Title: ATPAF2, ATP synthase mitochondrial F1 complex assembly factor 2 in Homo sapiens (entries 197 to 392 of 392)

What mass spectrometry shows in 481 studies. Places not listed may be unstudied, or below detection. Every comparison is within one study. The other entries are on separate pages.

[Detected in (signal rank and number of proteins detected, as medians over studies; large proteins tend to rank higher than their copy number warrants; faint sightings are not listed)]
hESC-derived organoids; no. 4000 of 7200 (1 study)
proximal tubular epithelial cells; no. 3800 of 6400 (1 study)
HCT-15 cells; no. 3500 of 5400 (1 study)
A673 cells; no. 3800 of 6300 (1 study)
BT-549 cells; no. 4000 of 7000 (1 study)
U-87 MG cells; no. 4200 of 7900 (2 studies, 4000 to 4500)
liver endothelial cells; no. 4400 of 8400 (1 study)
CD8+ CAR-T cells; no. 3900 of 6400 (1 study)
cerebral organoids; no. 4100 of 7300 (2 studies, 2900 to 5400)
brain endothelial cells; no. 4500 of 8500 (1 study)
MCF7 and T47D cells; no. 4200 of 7400 (1 study)
Ewing sarcoma xenograft tumors (Homo sapiens with Mus musculus); no. 3600 of 5600 (1 study)
kidney endothelial cells; no. 4500 of 8500 (1 study)
exocrine pancreas; no. 3700 of 5800 (2 studies, 3200 to 4300)
U2OS cells; no. 4000 of 6600 (6 studies, 2900 to 4600)
melanoma cells; no. 4200 of 7400 (1 study)
medulloblastoma; no. 4300 of 7700 (2 studies, 3200 to 5400)
Huh7 cells (Homo sapiens with SARS coronavirus); no. 3900 of 6500 (1 study)
LNCaP AI cells; no. 4000 of 6700 (1 study)
PC-3 cells; no. 4700 of 9000 (1 study)
pancreatic stroma; no. 3600 of 5300 (1 study)
CD4+ T cells; no. 4300 of 7700 (2 studies, 3400 to 5300)
iPSC-derived cardiac cells; no. 4100 of 6800 (1 study)
MCF10A cells; no. 4200 of 7300 (4 studies, 2600 to 5100)
EA.hy926 cells; no. 4400 of 7900 (2 studies, 3900 to 4900)
Caco-2 cells (Homo sapiens with Severe acute respiratory syndrome coronavirus 2); no. 3900 of 6300 (2 studies, 3400 to 4500)
SUM159PT cells; no. 3700 of 5500 (1 study)
SK-N-BE(2) cells; no. 3700 of 5600 (1 study)
OVCAR-8 cells; no. 3900 of 6000 (1 study)
OECM-1 cells; no. 4100 of 6700 (1 study)
iPSC-derived neural cells; no. 4600 of 8300 (1 study)
COR-L24 cells; no. 4600 of 8500 (1 study)
U937 cells; no. 4000 of 6400 (1 study)
umbilical vein endothelial cells; no. 4100 of 6500 (1 study)
1BR3-hTERT cells; no. 4400 of 7400 (1 study)
K562 cells; no. 4200 of 7000 (10 studies, middle half 3500 to 4900)
lung endothelial cells; no. 4700 of 8500 (1 study)
breast; no. 4100 of 6600 (2 studies, 3600 to 4600)
Ramos cells; no. 4100 of 6600 (3 studies, 2900 to 4200)
prefrontal cortex; no. 4700 of 8500 (1 study)
breast tumor; no. 4200 of 6700 (1 study)
sperm; no. 4200 of 6800 (2 studies, 3500 to 5000)
SW620 cells; no. 4200 of 6800 (3 studies, 3800 to 4400)
ovarian tumor; no. 4500 of 7700 (2 studies, 3800 to 5200)
PANC-1 cells; no. 4700 of 8200 (2 studies, 4600 to 4800)
DKFZ-BT40 cells; no. 3900 of 5600 (1 study)
U251 cells; no. 4200 of 6600 (2 studies, 3700 to 4800)
Huh7 cells (Homo sapiens with MERS coronavirus); no. 4300 of 6900 (1 study)
Calu-3 cells; no. 4500 of 7400 (2 studies, 4000 to 5000)
MDA-MB-468 cells; no. 5500 of 11000 (1 study)
colon goblet cells; no. 4300 of 6800 (1 study)
gastric cancer cell lines; no. 4600 of 7500 (1 study)
Calu-3 cells (Homo sapiens with Severe acute respiratory syndrome coronavirus 2); no. 4600 of 7500 (2 studies, 4300 to 4800)
TEX cells; no. 4300 of 6800 (1 study)
A431 cells; no. 4800 of 8000 (2 studies, 4000 to 5500)
prostate cancer cells; no. 5200 of 9600 (1 study)
pancreatic neuroendocrine neoplasm; no. 4500 of 7000 (1 study)
MOLT-4 cells; no. 4200 of 6100 (1 study)
T47D cells; no. 4300 of 6400 (2 studies, 4000 to 4600)
KCNR cells; no. 5000 of 8700 (1 study)
pericytes; no. 4300 of 6500 (1 study)
LPS141 cells; no. 4900 of 8200 (1 study)
OCI-Ly1 cells; no. 4800 of 7900 (1 study)
blood outgrowth endothelial cells; no. 5000 of 8300 (1 study)
HaCaT cells; no. 5200 of 9000 (2 studies, 4800 to 5500)
embryonic stem cells; no. 4900 of 8100 (4 studies, 3900 to 6100)
LX-2 cells; no. 4700 of 7300 (2 studies, 4400 to 5100)
QBI-293 cells; no. 4600 of 7000 (1 study)
mesenchymal stem cells; no. 4600 of 6800 (1 study)
RC-K8 cells; no. 4900 of 7800 (1 study)
SNU-423 cells; no. 4600 of 6600 (1 study)
A2780 cells; no. 4900 of 7600 (2 studies, 4700 to 5000)
hTERT RPE-1 cells; no. 4800 of 7100 (1 study)
SK-MEL-2 cells; no. 5100 of 8000 (1 study)
embryoid bodies; no. 5600 of 9000 (1 study)
lung; no. 5900 of 9800 (2 studies, 4700 to 7000)
HAP1 cells; no. 5700 of 9000 (2 studies, 5600 to 5700)
medulloblastoma tumor; no. 5400 of 8300 (1 study)
cholangiocytes; no. 5200 of 7500 (1 study)
T-REx-293 cells; no. 5700 of 8900 (1 study)
trophectoderm-like cells; no. 5600 of 8600 (1 study)
OPM-2 cells; no. 5500 of 8100 (1 study)
glioma stem cells; no. 5600 of 8500 (2 studies, 4500 to 6700)
colorectal tumor; no. 6100 of 10000 (1 study)
D283 Med cells; no. 6000 of 9600 (1 study)
kidney tubular epithelial cells; no. 6000 of 9200 (1 study)
Mast97 cells; no. 5800 of 8700 (1 study)
head and neck squamous cell carcinoma tumor; no. 6000 of 9200 (1 study)
foreskin fibroblasts; no. 6100 of 9000 (1 study)
SK-MEL-28 cells; no. 7300 of 11000 (1 study)
1321N1 cells; no. 7500 of 11000 (1 study)

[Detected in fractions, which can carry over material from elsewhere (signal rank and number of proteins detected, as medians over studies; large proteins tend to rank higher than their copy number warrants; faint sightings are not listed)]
SH-SY5Y cells, mitochondria; no. 560 of 3000 (1 study)
HEK293T cells, mitochondria; no. 650 of 2800 (2 studies, 570 to 740)
HEK293T cells, REEP5-positive ER membrane vesicles; no. 750 of 3700 (1 study)
HEK293F cells, cytoplasm; no. 940 of 5700 (1 study)
umbilical vein endothelial cells, mitochondria; no. 810 of 2900 (1 study)
HEK293 cells, mitochondria; no. 1400 of 5700 (2 studies, 1200 to 1600)
U2OS cells, mitochondria-enriched membranes; no. 1200 of 3900 (1 study)

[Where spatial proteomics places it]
mitochondrion; U2OS cells, Flp-In 293 cells, MRC-5 cells, fibroblasts, liver, HEK293 cells, SGBS adipocytes, iNeurons, iPSC-CMs, A549 cells

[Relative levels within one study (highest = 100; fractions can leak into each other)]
MCF7 cells 100, LCC2 cells 78, HCC1937 cells 78, HCC70 cells 72, down to HCC1187 cells 55
HCC1419 cells 100, MCF7 cells 82, CAL-51 cells 61, BT-20 cells 55, down to HCC38 cells 41
hepatocytes 100, hepatic stellate cells 8, liver sinusoidal endothelial cells 7, Kupffer cells 5
SK-MEL-3 cells 100, A375 cells 97, SH-4 cells 76, RPMI-7951 cells 63, down to SK-MEL-1 cells 45
Kasumi-10 cells 100, COG-LL-394h cells 82, MHH-CALL-4 cells 68, TMD5 cells 65, down to MOLT-16 cells 39
TT cells 100, SU.86.86 cells 79, KYSE-270 cells 56, COR-L24 cells 31
SNU-182 cells 100, HepG2 cells 37, HuH-6 cells 31, HuH-1 cells 22, down to HLE cells 8
MCF7 cells 100, NCI-H1975 cells 57, NCI-H2030 cells 51, Jurkat cells 48, down to SK-MEL-147 cells 18
MIA PaCa-2 cells 100, HPAC cells 34, AsPC-1 cells 26, Panc 10.05 cells 25, down to SW1990 cells 13
SNU-182 cells 100, HepG2 cells 37, Huh-6 cells 32, HuH-1 cells 22, down to HLE cells 8
fractions of neural stem cells: cytosol 100, whole 97, nucleus 26
fractions of HEK293T cells: REEP5-positive ER membrane vesicles 100, whole 44, microsomes 25
fractions of MDA-MB-231 cells: motile vesicles 100, large extracellular vesicles 59, blebbisomes 41, small extracellular vesicles 6

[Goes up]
6 Gy irradiation (48 h) vs untreated, in PBRM1 knockout cells [human 1BR3-hTERT immortalized fibroblasts]: 1.5x (n=2)
22Rv1 prostate cancer cells vs benign RWPE-1 cells, both in MEM [human 22Rv1 prostate cancer cells vs human RWPE-1 benign prostate epithelial cells]: 2.7x (n=3)
30 days of differentiation vs undifferentiated stem cells [human neocortex-derived neuroepithelial stem cell cultures]: 1.9x (n=3)
60 days of differentiation vs undifferentiated stem cells [human neocortex-derived neuroepithelial stem cell cultures]: 2.8x (n=3)
90 days of differentiation vs undifferentiated stem cells [human neocortex-derived neuroepithelial stem cell cultures]: 2.3x (n=3)
120 days of differentiation vs undifferentiated stem cells [human neocortex-derived neuroepithelial stem cell cultures]: 2.6x (n=2)
rosiglitazone vs solvent control [adipocytes differentiated in culture from stromal vascular fraction cells of human subcutaneous adipose tissue]: 9.3x (n=7)
YME1L siRNA vs control siRNA, in wild type [mitochondria isolated from human HEK293 cells]: 1.6x (n=3)
venetoclax-azacitidine resistant subline vs parental [human HL-60 acute myeloid leukemia cells]: 3x (n=4)
Torin2 (24 h) vs DMSO [human HMC3 microglial cells]: 1.5x (n=3)
replicative senescent vs proliferative [NP-40-insoluble fraction of human IMR90 lung fibroblasts]: 1.5x (n=4)
Inflachromene (5 days) vs untreated [proliferative early-passage human IMR90 lung fibroblasts]: 1.5x (n=3)
Ngn2-induced neurons (18 days) vs hiPSCs [human hiPSC-derived Ngn2-induced neurons vs human hiPSCs]: 3.9x (n=2)
day 2 vs day 0 of neuronal differentiation [H9 human embryonic stem cells differentiating into induced neurons by NGN2 induction]: 1.6x (n=2)
day 4 vs day 0 of neuronal differentiation [H9 human embryonic stem cells differentiating into induced neurons by NGN2 induction]: 2.1x (n=2)
day 6 vs day 0 of neuronal differentiation [H9 human embryonic stem cells differentiating into induced neurons by NGN2 induction]: 2.1x (n=2)
day 8 vs day 0 of neuronal differentiation [H9 human embryonic stem cells differentiating into induced neurons by NGN2 induction]: 2.3x (n=2); this study has 3 more such comparisons
9 days of differentiation vs undifferentiated iPSCs [human iPSC-derived NGN2-induced glial-free excitatory neurons (igNeurons) differentiated from iPSCs]: 9.7x (n=3)
day 40 neurons vs undifferentiated iPSCs [human iPSC-derived NGN2-induced glial-free excitatory neurons (igNeurons) differentiated from iPSCs]: 9.2x (n=3)
day 7 of neuronal induction vs undifferentiated iPSCs [human iPSC-derived cells carrying doxycycline-inducible NGN2, cultured feeder-free]: 2x (n=3)
day 14 of neuronal induction vs undifferentiated iPSCs [human iPSC-derived cells carrying doxycycline-inducible NGN2, cultured feeder-free]: 2x (n=3)
iPSC 201B7 vs parental dermal fibroblasts [human induced pluripotent stem cells 201B7 vs human dermal fibroblasts HDF1388 in culture]: 1.6x (n=3)
day 60 vs day 5 of maturation, wild type [human iPSC-derived cardiomyocytes]: 4.3x (n=3)
day 60 vs day 5 of maturation, cTnC D65A mutant [human iPSC-derived cardiomyocytes]: 11x (n=3)
day 7 of neuronal differentiation vs undifferentiated iPSCs [human KOLF2.1J iPSCs differentiated into neurons in culture]: 1.9x (n=5)
day 10 of neuronal differentiation vs undifferentiated iPSCs [human KOLF2.1J iPSCs differentiated into neurons in culture]: 1.8x (n=5)
day 14 of neuronal differentiation vs undifferentiated iPSCs [human KOLF2.1J iPSCs differentiated into neurons in culture]: 1.7x (n=5)
day 21 of neuronal differentiation vs undifferentiated iPSCs [human KOLF2.1J iPSCs differentiated into neurons in culture]: 1.5x (n=5)
day 28 of neuronal differentiation vs undifferentiated iPSCs [human KOLF2.1J iPSCs differentiated into neurons in culture]: 2.6x (n=5)
day 7 of differentiation vs day 0 iPSCs [human Ff-I01 iPSCs differentiated into hepatocyte-like cells in 2D culture]: 1.5x (n=3)
day 17 of differentiation vs day 0 iPSCs [human Ff-I01 iPSCs differentiated into hepatocyte-like cells in 2D culture]: 2.5x (n=2)
day 21 of differentiation vs day 0 iPSCs [human Ff-I01 iPSCs differentiated into hepatocyte-like cells in 2D culture]: 1.5x (n=3)
chronic BRAF-inhibitor resistant vs parental, both DMSO-treated [human K029A melanoma cells]: 1.7x (n=3)
imatinib-resistant ImR vs parental K562, both drug-free [human K562 chronic myeloid leukemia cells and their imatinib-resistant derivative ImR]: 1.5x (n=4)
differentiation day 4 (96 h) vs proliferating myoblasts (day -1) [immortalized human KM155C25 skeletal muscle satellite cells]: 1.3x (n=3)
LNCaP prostate cancer cells vs benign RWPE-1 cells, both in MEM [human LNCaP prostate cancer cells vs human RWPE-1 benign prostate epithelial cells]: 4.6x (n=3)
day 15 of differentiation vs day 0, wild type [human LUHMES cells differentiated towards neurons in culture]: 3x (n=3)
E14 (1 µM, 18 h) vs DMSO [human MM.1S multiple myeloma cells]: 2.1x (n=4)
IGF1 supplementation vs none, day 9 of differentiation [primary human myotubes differentiated in culture from skeletal muscle myoblasts in serum-free medium]: 1.7x (n=4)
day 10 vs day 1 of differentiation, with IGF1 [primary human myotubes differentiated in culture from skeletal muscle myoblasts in serum-free medium]: 1.6x (n=4)
ALKAL2 with lorlatinib vs ALKAL2 alone, 24 h [human NB1 neuroblastoma cells]: 1.3x (n=2)
day 59 duct-like organoids vs day 13 pancreatic progenitors [pancreatic cells differentiated in vitro from human embryonic stem cell line HUES8]: 1.5x (n=3)
5 uM brequinar (24 h) vs DMSO [human PaTu-8988T pancreatic cancer cells]: 1.6x (n=3)
differentiated vs undifferentiated, wild type [human SH-SY5Y neuroblastoma cells]: 1.6x (n=3)
retinoic acid in 10% FBS for 6 days vs undifferentiated [human SH-SY5Y neuroblastoma cells]: 1.5x (n=3)
retinoic acid in 3% FBS for 6 days vs undifferentiated [human SH-SY5Y neuroblastoma cells]: 1.5x (n=3)
differentiation for 10 days vs undifferentiated, wild type [human SH-SY5Y neuroblastoma cells]: 3.1x (n=3)
hypoxia vs normoxia, both at pH 7.4 [human SW1222 colorectal cancer cells]: 2.8x (n=3)
MVA infection with cytosine arabinoside (12 h) vs mock-infected (12 h) [PMA-differentiated human THP-1 macrophages]: 1.3x (n=2)
PMA-differentiated M0 macrophages vs undifferentiated THP-1 monocytes [PMA-differentiated human THP-1 macrophages vs human THP-1 cells]: 1.8x (n=3)
TBXT-inhibiting DARPin D4 vs control DARPin E3_5, both with non-targeting sgRNA [human UM-Chor1 chordoma cells expressing Cas9]: 1.8x (n=3)
TBXT-inhibiting DARPin D4 vs control DARPin E3_5, both with IGFBP3 knockout [human UM-Chor1 chordoma cells expressing Cas9]: 1.5x (n=3)
reconditioning with whole blood vs decellularized [tissue-engineered human veins]: 1.7x (n=15)
etoposide-resistant WERI-ETOR vs parental WERI-RB1 [human WERI-RB1 retinoblastoma cells]: 2x (n=5)

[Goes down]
prototypic OROV BeAn infection vs mock [brain organoids derived from human induced pluripotent stem cells]: quantified only in Mock (n=3)
hESC-macrophage engraftment vs no macrophages, day 14 [engineered cardiac microtissues from human embryonic stem cell-derived cardiomyocytes and fibroblasts]: 2x (n=9)
1% O2 for 24 h then 24 h normoxia vs healthy normoxia [choroid plexus organoids grown from a human stem cell line]: 3.2x (n=9)
FBL knockdown vs scrambled control, 48 h [cultured human cells]: 1.5x (n=3)
ATP5MG-tFT expression vs no fusion protein [human HEK293 Flp-In T-REx cells]: 1.7x (n=4)
ATP5MG-tFT vs ILE-Deg-tFT expression [human HEK293 Flp-In T-REx cells]: 1.5x (n=4)
ATPAF1, ATPAF2 and FMC1 triple knockout vs wild type [mitoplasts from human HEK293 cells]: 14x (n=2)
HNF4A DNA-binding domain deletion vs wild type, at day 16 [immature hepatocytes (day 16 of differentiation) derived from human embryonic stem cells]: 3.5x (n=4)
day 7 vs day 0 of differentiation [human imBMEP-A immortalized bone marrow erythroid progenitor cells]: 1.7x (n=8)
MYLIP knockdown vs non-targeting control [lysosomes isolated by Lyso-IP from human K562 CRISPRi cells (total lysosomal extract)]: 1.5x (n=3)
PUM2 siRNA vs non-targeting siRNA [human KGN granulosa tumor cells]: 1.6x (n=3)
day 34 vs day 22 of differentiation [kidney organoids differentiated from human induced pluripotent stem cells]: 1.5x (n=3)
hepatocellular carcinoma tumor vs adjacent non-tumor tissue [liver tissue from patients with hepatocellular carcinoma]: 1.8x (n=124)
hepatocellular carcinoma tumor vs matched adjacent non-tumor tissue [liver tissue of hepatocellular carcinoma patients]: 2x (n=8)
lymphocyte-rich hepatocellular carcinoma vs adjacent normal tissue [formalin-fixed paraffin-embedded liver tissue from patients with hepatocellular carcinoma]: 1.6x (n=13)
signet ring carcinoma cells vs non-cancerous epithelial cells [laser-microdissected cells from formalin-fixed prostate tissue of a patient with signet ring cell carcinoma]: 1.8x (n=3)
48 h after enzymatic dissociation vs undissociated monolayer [human induced pluripotent stem cell-derived retinal pigment epithelium monolayers]: 1.4x (n=3)
palbociclib alone (enlarged) vs palbociclib plus Torin1 for 6 days [human RPE1 cells arrested in G1 with palbociclib]: 1.3x (n=3)

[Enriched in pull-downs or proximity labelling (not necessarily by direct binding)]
ATP5A pull-down vs mitochondrial-targeted control, empty vector, DMSO [streptavidin pull-downs of mitochondrial fractions from human cultured cells expressing TurboID (BF) fusions]: 7.5x (n=3)
NDUFAB1-FLAG pull-down vs wild-type control pull-down [anti-FLAG pull-downs from human HEK293T cells]: 150x (n=3)

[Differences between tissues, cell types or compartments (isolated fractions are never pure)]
membrane/organelle fraction vs cytosol, resting cells [Homo sapiens CD4+ T cells]: 4.6x higher (n=3)
microsomes vs cell lysate [human HEK293T cells expressing cleavable epitope-tagged REEP5]: 1.8x lower (n=3)
hepatic stellate cells vs hepatocytes [Homo sapiens]: 13x lower (n=3)
HepG2 cells vs PH5CH hepatocytes [Homo sapiens]: 2.1x higher (n=3)
hiPS cells vs HEK293 cells, both carrying inducible KRAB-dCas9 [Homo sapiens]: 3x higher (n=3)
liver sinusoidal endothelial cells vs hepatocytes [Homo sapiens]: 13x lower (n=3)
MoVes vs small EVs [extracellular vesicles from human MDA-MB-231 breast cancer cells]: 17x higher (n=3)
nucleus vs whole cell input [human neural stem cells]: 3.7x lower (n=4)
nucleus vs cytosol [human neural stem cells]: 3.8x lower (n=4)
islets vs exocrine tissue, non-pregnant [Homo sapiens]: 1.5x higher (n=6)